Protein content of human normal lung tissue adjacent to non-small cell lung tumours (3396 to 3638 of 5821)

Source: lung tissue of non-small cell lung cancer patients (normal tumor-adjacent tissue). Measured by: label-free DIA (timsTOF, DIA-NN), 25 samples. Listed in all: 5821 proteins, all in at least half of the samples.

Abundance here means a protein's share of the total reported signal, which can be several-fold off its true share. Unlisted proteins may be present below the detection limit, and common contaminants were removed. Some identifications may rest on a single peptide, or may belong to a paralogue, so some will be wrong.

3396. SLC30A9, Proton-coupled zinc antiporter SLC30A9, mitochondrial [Q6PML9]  20 ppm
3397. APBB1IP, Amyloid beta A4 precursor protein-binding family B member 1-interacting protein [Q7Z5R6]  20 ppm
3398. TBC1D23, TBC1 domain family member 23 [Q9NUY8]  20 ppm
3399. MOB2, MOB kinase activator 2 [Q70IA6]  20 ppm, detected in 24 of 25
3400. DIAPH2, Protein diaphanous homolog 2 [O60879]  20 ppm
3401. PLCB3, 1-phosphatidylinositol 4,5-bisphosphate phosphodiesterase beta-3 [Q01970]  20 ppm
3402. IGFBP5, Insulin-like growth factor-binding protein 5 [P24593]  20 ppm, detected in 24 of 25
3403. SYS1, Protein SYS1 homolog [Q8N2H4]  20 ppm, detected in 19 of 25
3404. PPP6R1, Serine/threonine-protein phosphatase 6 regulatory subunit 1 [Q9UPN7]  20 ppm
3405. PGGT1B, Geranylgeranyl transferase type-1 subunit beta [P53609]  20 ppm
3406. GGT1, Glutathione hydrolase 1 proenzyme [P19440]  20 ppm, detected in 23 of 25
3407. SLC22A3, Solute carrier family 22 member 3 [O75751]  20 ppm, detected in 16 of 25
3408. CBX5, Chromobox protein homolog 5 [P45973]  20 ppm
3409. AUP1, Lipid droplet-regulating VLDL assembly factor AUP1 [Q9Y679]  20 ppm
3410. CLIC6, Chloride intracellular channel protein 6 [Q96NY7]  20 ppm, detected in 24 of 25
3411. DBR1, Lariat debranching enzyme [Q9UK59]  20 ppm
3412. VSNL1, Visinin-like protein 1 [P62760]  20 ppm, detected in 24 of 25
3413. AMPD3, AMP deaminase 3 [Q01432]  20 ppm
3414. COMMD1, COMM domain-containing protein 1 [Q8N668]  20 ppm
3415. TBCEL, Tubulin-specific chaperone cofactor E-like protein [Q5QJ74]  20 ppm
3416. STX3, Syntaxin-3 [Q13277]  20 ppm
3417. GTF2A2, Transcription initiation factor IIA subunit 2 [P52657]  20 ppm, detected in 18 of 25
3418. DDX54, ATP-dependent RNA helicase DDX54 [Q8TDD1]  20 ppm, detected in 24 of 25
3419. MAPRE3, Microtubule-associated protein RP/EB family member 3 [Q9UPY8]  20 ppm, detected in 24 of 25
3420. ICAM3, Intercellular adhesion molecule 3 [P32942]  20 ppm, detected in 16 of 25
3421. SIN3A, Paired amphipathic helix protein Sin3a [Q96ST3]  20 ppm
3422. CDK11B, Cyclin-dependent kinase 11B [P21127]  20 ppm
3423. IGHV3-9/IGHV3-43D, Immunoglobulin heavy variable 3-9 [P01782]  20 ppm, detected in 24 of 25
3424. SMURF1, E3 ubiquitin-protein ligase SMURF1 [Q9HCE7]  20 ppm, detected in 23 of 25
3425. PYGM, Glycogen phosphorylase, muscle form [P11217]  20 ppm, detected in 24 of 25
3426. CIAPIN1, Anamorsin [Q6FI81]  20 ppm
3427. FAM177A1, Protein FAM177A1 [Q8N128]  20 ppm
3428. SCO2, Protein SCO2 homolog, mitochondrial [O43819]  20 ppm
3429. BNIP1, Vesicle transport protein SEC20 [Q12981]  19 ppm, detected in 24 of 25
3430. CHMP4A, Charged multivesicular body protein 4a [Q9BY43]  19 ppm
3431. PES1, Pescadillo homolog [O00541]  19 ppm
3432. ANO10, Anoctamin-10 [Q9NW15]  19 ppm
3433. COA6, Cytochrome c oxidase assembly factor 6 homolog [Q5JTJ3]  19 ppm, detected in 23 of 25
3434. RIPOR1, Rho family-interacting cell polarization regulator 1 [Q6ZS17]  19 ppm
3435. ADA, Adenosine deaminase [P00813]  19 ppm
3436. BORCS6, BLOC-1-related complex subunit 6 [Q96GS4]  19 ppm, detected in 23 of 25
3437. ISCU, Iron-sulfur cluster assembly enzyme ISCU [Q9H1K1]  19 ppm, detected in 24 of 25
3438. RBM17, Splicing factor 45 [Q96I25]  19 ppm
3439. EMC3, ER membrane protein complex subunit 3 [Q9P0I2]  19 ppm, detected in 24 of 25
3440. IWS1, Protein IWS1 homolog [Q96ST2]  19 ppm, detected in 24 of 25
3441. LARP7, La-related protein 7 [Q4G0J3]  19 ppm
3442. MTHFD1L, Monofunctional C1-tetrahydrofolate synthase, mitochondrial [Q6UB35]  19 ppm
3443. BDH1, D-beta-hydroxybutyrate dehydrogenase, mitochondrial [Q02338]  19 ppm, detected in 23 of 25
3444. CRTAP, Cartilage-associated protein [O75718]  19 ppm
3445. KIF2A, Kinesin-like protein KIF2A [O00139]  19 ppm
3446. UBL4A, Ubiquitin-like protein 4A [P11441]  19 ppm
3447. ZFR, Zinc finger RNA-binding protein [Q96KR1]  19 ppm
3448. RAE1, mRNA export factor RAE1 [P78406]  19 ppm
3449. ATL1, Atlastin-1 [Q8WXF7]  19 ppm
3450. L2HGDH, L-2-hydroxyglutarate dehydrogenase, mitochondrial [Q9H9P8]  19 ppm
3451. ACOT7, Cytosolic acyl coenzyme A thioester hydrolase [O00154]  19 ppm, detected in 24 of 25
3452. DAGLB, Diacylglycerol lipase-beta [Q8NCG7]  19 ppm, detected in 23 of 25
3453. GRK2, Beta-adrenergic receptor kinase 1 [P25098]  19 ppm
3454. RWDD1, RWD domain-containing protein 1 [Q9H446]  19 ppm
3455. MRPL37, Large ribosomal subunit protein mL37 [Q9BZE1]  19 ppm, detected in 24 of 25
3456. EEFSEC, Selenocysteine-specific elongation factor [P57772]  19 ppm
3457. OSBPL9, Oxysterol-binding protein-related protein 9 [Q96SU4]  19 ppm
3458. SNAPIN, SNARE-associated protein Snapin [O95295]  19 ppm, detected in 23 of 25
3459. MRPL23, Large ribosomal subunit protein uL23m [Q16540]  19 ppm, detected in 24 of 25
3460. INPP5A, Inositol polyphosphate-5-phosphatase A [Q14642]  19 ppm
3461. NBAS, NBAS subunit of NRZ tethering complex [A2RRP1]  19 ppm
3462. NUP107, Nuclear pore complex protein Nup107 [P57740]  19 ppm
3463. BTF3, Transcription factor BTF3 [P20290]  19 ppm
3464. DOCK6/DOCK7, Dedicator of cytokinesis protein 6 [Q96HP0]  19 ppm, detected in 24 of 25
3465. OAT, Ornithine aminotransferase, mitochondrial [P04181]  19 ppm
3466. HSD17B6, 17-beta-hydroxysteroid dehydrogenase type 6 [O14756]  19 ppm, detected in 23 of 25
3467. DDX50, ATP-dependent RNA helicase DDX50 [Q9BQ39]  19 ppm, detected in 24 of 25
3468. TRIM22, E3 ubiquitin-protein ligase TRIM22 [Q8IYM9]  19 ppm, detected in 23 of 25
3469. PARD6B, Partitioning defective 6 homolog beta [Q9BYG5]  19 ppm, detected in 23 of 25
3470. GOLGA3, Golgin subfamily A member 3 [Q08378]  19 ppm
3471. TMEM126A, Transmembrane protein 126A [Q9H061]  19 ppm
3472. SDHC, Succinate dehydrogenase cytochrome b560 subunit, mitochondrial [Q99643]  19 ppm, detected in 23 of 25
3473. TAOK1/TAOK3, Serine/threonine-protein kinase TAO1 [Q7L7X3]  19 ppm, detected in 24 of 25
3474. ARL15, ADP-ribosylation factor-like protein 15 [Q9NXU5]  19 ppm, detected in 21 of 25
3475. CLNS1A, Methylosome subunit pICln [P54105]  19 ppm, detected in 23 of 25
3476. ABHD12, Lysophosphatidylserine lipase ABHD12 [Q8N2K0]  19 ppm
3477. PC, Pyruvate carboxylase, mitochondrial [P11498]  19 ppm
3478. RARRES2, Retinoic acid receptor responder protein 2 [Q99969]  19 ppm
3479. HSDL1, Inactive hydroxysteroid dehydrogenase-like protein 1 [Q3SXM5]  19 ppm, detected in 24 of 25
3480. OSBP2, Oxysterol-binding protein 2 [Q969R2]  19 ppm, detected in 17 of 25
3481. UBXN4, UBX domain-containing protein 4 [Q92575]  19 ppm
3482. GTF2F2, General transcription factor IIF subunit 2 [P13984]  19 ppm, detected in 24 of 25
3483. WDR81, WD repeat-containing protein 81 [Q562E7]  19 ppm
3484. DMAC2L, ATP synthase subunit s, mitochondrial [Q99766]  19 ppm
3485. PTPMT1, Phosphatidylglycerophosphatase and protein-tyrosine phosphatase 1 [Q8WUK0]  19 ppm
3486. ASPSCR1, Tether containing UBX domain for GLUT4 [Q9BZE9]  19 ppm
3487. IFI35, Interferon-induced 35 kDa protein [P80217]  19 ppm
3488. ITM2B, Integral membrane protein 2B [Q9Y287]  19 ppm
3489. METTL26, Methyltransferase-like 26 [Q96S19]  19 ppm, detected in 24 of 25
3490. PRKAR2B, cAMP-dependent protein kinase type II-beta regulatory subunit [P31323]  19 ppm
3491. ACOX3, Peroxisomal acyl-coenzyme A oxidase 3 [O15254]  19 ppm
3492. NEDD4, E3 ubiquitin-protein ligase NEDD4 [P46934]  19 ppm
3493. PFKFB2, 6-phosphofructo-2-kinase/fructose-2,6-bisphosphatase 2 [O60825]  19 ppm
3494. METAP1, Methionine aminopeptidase 1 [P53582]  19 ppm, detected in 24 of 25
3495. LUC7L3, Luc7-like protein 3 [O95232]  19 ppm
3496. DDB2, DNA damage-binding protein 2 [Q92466]  19 ppm
3497. UBE2O, (E3-independent) E2 ubiquitin-conjugating enzyme [Q9C0C9]  19 ppm
3498. TUBGCP2, Gamma-tubulin complex component 2 [Q9BSJ2]  19 ppm
3499. WDR91, WD repeat-containing protein 91 [A4D1P6]  19 ppm
3500. VPS18, Vacuolar protein sorting-associated protein 18 homolog [Q9P253]  19 ppm
3501. PIGS, GPI-anchor transamidase component PIGS [Q96S52]  19 ppm
3502. PALS1, Protein PALS1 [Q8N3R9]  19 ppm
3503. ABCB7, Iron-sulfur clusters transporter ABCB7, mitochondrial [O75027]  19 ppm
3504. PRP4K, Serine/threonine-protein kinase PRP4 homolog [Q13523]  19 ppm
3505. NOL3, Nucleolar protein 3 [O60936]  18 ppm
3506. INTS7, Integrator complex subunit 7 [Q9NVH2]  18 ppm, detected in 22 of 25
3507. MRPL44, Large ribosomal subunit protein mL44 [Q9H9J2]  18 ppm
3508. TOM1L2, TOM1-like protein 2 [Q6ZVM7]  18 ppm, detected in 23 of 25
3509. GPAA1, GPI-anchor transamidase component GPAA1 [O43292]  18 ppm
3510. DNAJC1, DnaJ homolog subfamily C member 1 [Q96KC8]  18 ppm, detected in 24 of 25
3511. CRLF3, Cytokine receptor-like factor 3 [Q8IUI8]  18 ppm
3512. CKMT1A, Creatine kinase U-type, mitochondrial [P12532]  18 ppm, detected in 18 of 25
3513. BTN3A3, Butyrophilin subfamily 3 member A3 [O00478]  18 ppm, detected in 24 of 25
3514. NT5DC1, 5'-nucleotidase domain-containing protein 1 [Q5TFE4]  18 ppm
3515. POLR1C, DNA-directed RNA polymerases I and III subunit RPAC1 [O15160]  18 ppm
3516. MRPL58, Large ribosomal subunit protein mL62 [Q14197]  18 ppm
3517. FNDC3A, Fibronectin type-III domain-containing protein 3A [Q9Y2H6]  18 ppm
3518. DTD1, D-aminoacyl-tRNA deacylase 1 [Q8TEA8]  18 ppm
3519. C5AR1, C5a anaphylatoxin chemotactic receptor 1 [P21730]  18 ppm, detected in 24 of 25
3520. LGALS8, Galectin-8 [O00214]  18 ppm
3521. PTPRCAP, Protein tyrosine phosphatase receptor type C-associated protein [Q14761]  18 ppm, detected in 22 of 25
3522. GBF1, Golgi-specific brefeldin A-resistance guanine nucleotide exchange factor 1 [Q92538]  18 ppm
3523. ABRACL, Costars family protein ABRACL [Q9P1F3]  18 ppm
3524. DCTN5, Dynactin subunit 5 [Q9BTE1]  18 ppm
3525. HDDC2, 5'-deoxynucleotidase HDDC2 [Q7Z4H3]  18 ppm
3526. BABAM2, BRISC and BRCA1-A complex member 2 [Q9NXR7]  18 ppm
3527. NUP153, Nuclear pore complex protein Nup153 [P49790]  18 ppm
3528. VRK1, Serine/threonine-protein kinase VRK1 [Q99986]  18 ppm, detected in 24 of 25
3529. PDS5A, Sister chromatid cohesion protein PDS5 homolog A [Q29RF7]  18 ppm
3530. TBC1D13, TBC1 domain family member 13 [Q9NVG8]  18 ppm
3531. CDC42BPB, Serine/threonine-protein kinase MRCK beta [Q9Y5S2]  18 ppm
3532. EPB41L5, Band 4.1-like protein 5 [Q9HCM4]  18 ppm
3533. PPWD1, Peptidylprolyl isomerase domain and WD repeat-containing protein 1 [Q96BP3]  18 ppm, detected in 24 of 25
3534. NMES1, Normal mucosa of esophagus-specific gene 1 protein [Q9C002]  18 ppm, detected in 17 of 25
3535. SEC24A, Protein transport protein Sec24A [O95486]  18 ppm
3536. DOCK8, Dedicator of cytokinesis protein 8 [Q8NF50]  18 ppm
3537. ARHGAP45, Rho GTPase-activating protein 45 [Q92619]  18 ppm
3538. MSLN, Mesothelin [Q13421]  18 ppm, detected in 24 of 25
3539. SIGLEC1, Sialoadhesin [Q9BZZ2]  18 ppm
3540. EML3, Echinoderm microtubule-associated protein-like 3 [Q32P44]  18 ppm
3541. PLEKHF1, Pleckstrin homology domain-containing family F member 1 [Q96S99]  18 ppm
3542. SLC12A2, Solute carrier family 12 member 2 [P55011]  18 ppm
3543. ACSF3, Malonate--CoA ligase ACSF3, mitochondrial [Q4G176]  18 ppm
3544. NCBP2, Nuclear cap-binding protein subunit 2 [P52298]  18 ppm, detected in 24 of 25
3545. ATE1, Arginyl-tRNA--protein transferase 1 [O95260]  18 ppm, detected in 24 of 25
3546. SMTN, Smoothelin [P53814]  18 ppm, detected in 24 of 25
3547. C2CD5, C2 domain-containing protein 5 [Q86YS7]  18 ppm, detected in 24 of 25
3548. SIRT5, NAD-dependent protein deacylase sirtuin-5, mitochondrial [Q9NXA8]  18 ppm
3549. CRYZL1, Quinone oxidoreductase-like protein 1 [O95825]  18 ppm
3550. YIPF6, Protein YIPF6 [Q96EC8]  18 ppm
3551. HMGCS1, Hydroxymethylglutaryl-CoA synthase, cytoplasmic [Q01581]  18 ppm, detected in 23 of 25
3552. LRRC20, Leucine-rich repeat-containing protein 20 [Q8TCA0]  18 ppm, detected in 21 of 25
3553. RDH13, Retinol dehydrogenase 13 [Q8NBN7]  18 ppm
3554. SMARCB1, SWI/SNF-related matrix-associated actin-dependent regulator of chromatin subfamily B member 1 [Q12824]  18 ppm
3555. TP53RK, EKC/KEOPS complex subunit TP53RK [Q96S44]  18 ppm
3556. OS9, Protein OS-9 [Q13438]  18 ppm
3557. JTB, Protein JTB [O76095]  18 ppm, detected in 22 of 25
3558. FXR2, RNA-binding protein FXR2 [P51116]  18 ppm, detected in 20 of 25
3559. ASRGL1, Isoaspartyl peptidase/L-asparaginase [Q7L266]  18 ppm
3560. PLRG1, Pleiotropic regulator 1 [O43660]  18 ppm
3561. GDE1, Glycerophosphodiester phosphodiesterase 1 [Q9NZC3]  18 ppm
3562. CYP7B1, Cytochrome P450 7B1 [O75881]  18 ppm, detected in 24 of 25
3563. SMARCD2, SWI/SNF-related matrix-associated actin-dependent regulator of chromatin subfamily D member 2 [Q92925]  18 ppm
3564. COG4, Conserved oligomeric Golgi complex subunit 4 [Q9H9E3]  18 ppm
3565. COMTD1, Catechol O-methyltransferase domain-containing protein 1 [Q86VU5]  18 ppm, detected in 24 of 25
3566. RBM10, RNA-binding protein 10 [P98175]  18 ppm
3567. CCDC25, Coiled-coil domain-containing protein 25 [Q86WR0]  18 ppm
3568. DCK, Deoxycytidine kinase [P27707]  18 ppm, detected in 23 of 25
3569. GEMIN5, Gem-associated protein 5 [Q8TEQ6]  18 ppm, detected in 24 of 25
3570. SSPN, Sarcospan [Q14714]  18 ppm, detected in 22 of 25
3571. ARFGAP3, ADP-ribosylation factor GTPase-activating protein 3 [Q9NP61]  18 ppm
3572. RALGAPA2, Ral GTPase-activating protein subunit alpha-2 [Q2PPJ7]  18 ppm
3573. FAM114A2, Protein FAM114A2 [Q9NRY5]  18 ppm
3574. RASAL3, RAS protein activator like-3 [Q86YV0]  18 ppm, detected in 24 of 25
3575. CORO2A, Coronin-2A [Q92828]  18 ppm
3576. SH3PXD2B, SH3 and PX domain-containing protein 2B [A1X283]  18 ppm
3577. APOL3, Apolipoprotein L3 [O95236]  18 ppm, detected in 23 of 25
3578. UNC93B1, Protein unc-93 homolog B1 [Q9H1C4]  18 ppm
3579. LRCH4, Leucine-rich repeat and calponin homology domain-containing protein 4 [O75427]  18 ppm, detected in 20 of 25
3580. DMBT1, Scavenger receptor cysteine-rich domain-containing protein DMBT1 [Q9UGM3]  18 ppm, detected in 23 of 25
3581. STK3, Serine/threonine-protein kinase 3 [Q13188]  18 ppm
3582. EIF2B4, Translation initiation factor eIF2B subunit delta [Q9UI10]  18 ppm
3583. PECR, Peroxisomal trans-2-enoyl-CoA reductase [Q9BY49]  18 ppm, detected in 22 of 25
3584. CYP2S1, Cytochrome P450 2S1 [Q96SQ9]  18 ppm
3585. RAB29/RAB38/RAB32, Ras-related protein Rab-7L1 [O14966]  18 ppm, detected in 22 of 25
3586. FHL2, Four and a half LIM domains protein 2 [Q14192]  18 ppm
3587. PPIC, Peptidyl-prolyl cis-trans isomerase C [P45877]  17 ppm, detected in 20 of 25
3588. SPART, Spartin [Q8N0X7]  17 ppm
3589. CPD, Carboxypeptidase D [O75976]  17 ppm, detected in 20 of 25
3590. STX8, Syntaxin-8 [Q9UNK0]  17 ppm
3591. EFNB1, Ephrin-B1 [P98172]  17 ppm, detected in 22 of 25
3592. DDX60, Probable ATP-dependent RNA helicase DDX60 [Q8IY21]  17 ppm
3593. NDNF, Protein NDNF [Q8TB73]  17 ppm, detected in 21 of 25
3594. CC2D1A, Coiled-coil and C2 domain-containing protein 1A [Q6P1N0]  17 ppm, detected in 24 of 25
3595. CSTF3, Cleavage stimulation factor subunit 3 [Q12996]  17 ppm
3596. STAT5B, Signal transducer and activator of transcription 5B [P51692]  17 ppm
3597. SDF2L1, Stromal cell-derived factor 2-like protein 1 [Q9HCN8]  17 ppm, detected in 24 of 25
3598. CNOT9, CCR4-NOT transcription complex subunit 9 [Q92600]  17 ppm
3599. MSH2, DNA mismatch repair protein Msh2 [P43246]  17 ppm
3600. GALC, Galactocerebrosidase [P54803]  17 ppm
3601. NDUFAF2, NADH dehydrogenase [ubiquinone] 1 alpha subcomplex assembly factor 2 [Q8N183]  17 ppm
3602. PON3, Serum paraoxonase/lactonase 3 [Q15166]  17 ppm, detected in 24 of 25
3603. DOCK1, Dedicator of cytokinesis protein 1 [Q14185]  17 ppm
3604. PRPF4, U4/U6 small nuclear ribonucleoprotein Prp4 [O43172]  17 ppm
3605. CPSF2, Cleavage and polyadenylation specificity factor subunit 2 [Q9P2I0]  17 ppm
3606. FKBP7, Peptidyl-prolyl cis-trans isomerase FKBP7 [Q9Y680]  17 ppm
3607. NDUFB7, NADH dehydrogenase [ubiquinone] 1 beta subcomplex subunit 7 [P17568]  17 ppm, detected in 24 of 25
3608. AGPAT3, 1-acyl-sn-glycerol-3-phosphate acyltransferase gamma [Q9NRZ7]  17 ppm, detected in 24 of 25
3609. TSC22D1, TSC22 domain family protein 1 [Q15714]  17 ppm
3610. ABR, Active breakpoint cluster region-related protein [Q12979]  17 ppm
3611. SARS2, Serine--tRNA ligase, mitochondrial [Q9NP81]  17 ppm
3612. EFR3A, Protein EFR3 homolog A [Q14156]  17 ppm
3613. MAN2C1, Alpha-mannosidase 2C1 [Q9NTJ4]  17 ppm, detected in 22 of 25
3614. NEDD4L, E3 ubiquitin-protein ligase NEDD4-like [Q96PU5]  17 ppm
3615. RGS10, Regulator of G-protein signaling 10 [O43665]  17 ppm
3616. MYO9B, Unconventional myosin-IXb [Q13459]  17 ppm
3617. GULP1, PTB domain-containing engulfment adapter protein 1 [Q9UBP9]  17 ppm
3618. EIF2B1, Translation initiation factor eIF2B subunit alpha [Q14232]  17 ppm
3619. ITPRID2, Protein ITPRID2 [P28290]  17 ppm
3620. AFG2A, ATPase family gene 2 protein homolog A [Q8NB90]  17 ppm, detected in 22 of 25
3621. ATXN10, Ataxin-10 [Q9UBB4]  17 ppm
3622. ACBD5, Acyl-CoA-binding domain-containing protein 5 [Q5T8D3]  17 ppm, detected in 24 of 25
3623. RAB6D/RAB6C, Ras-related protein Rab-6D [Q53S08]  17 ppm, detected in 21 of 25
3624. MMS19, MMS19 nucleotide excision repair protein homolog [Q96T76]  17 ppm
3625. DENND10, DENN domain-containing protein 10 [Q8TCE6]  17 ppm
3626. STARD3NL, STARD3 N-terminal-like protein [O95772]  17 ppm, detected in 23 of 25
3627. MIA3, Transport and Golgi organization protein 1 homolog [Q5JRA6]  17 ppm
3628. SLC1A5, Neutral amino acid transporter B(0) [Q15758]  17 ppm
3629. ARG1, Arginase-1 [P05089]  17 ppm
3630. PRKD3/PRKD1/PRKD2, Serine/threonine-protein kinase D3 [O94806]  17 ppm, detected in 23 of 25
3631. ZNF22, Zinc finger protein 22 [P17026]  17 ppm
3632. FAHD2A, Oxaloacetate tautomerase FAHD2A, mitochondrial [Q96GK7]  17 ppm
3633. THBS4/COMP, Thrombospondin-4 [P35443]  17 ppm, detected in 20 of 25
3634. CCDC127, Coiled-coil domain-containing protein 127 [Q96BQ5]  17 ppm
3635. DOCK4, Dedicator of cytokinesis protein 4 [Q8N1I0]  17 ppm
3636. THOC2, THO complex subunit 2 [Q8NI27]  17 ppm
3637. TAF15, TATA-binding protein-associated factor 2N [Q92804]  17 ppm
3638. MFAP1, Microfibrillar-associated protein 1 [P55081]  17 ppm